**SLC3A2 (Solute carrier family 3 member 2) in Felis catus**

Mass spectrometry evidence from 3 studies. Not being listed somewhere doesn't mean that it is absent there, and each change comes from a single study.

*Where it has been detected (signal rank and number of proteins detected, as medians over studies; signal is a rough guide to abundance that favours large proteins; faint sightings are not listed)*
- blood serum	no. 610 of 1600 (1 study)
- oocytes	no. 1300 of 3200 (1 study)
- renal cortex	no. 1700 of 2600 (1 study)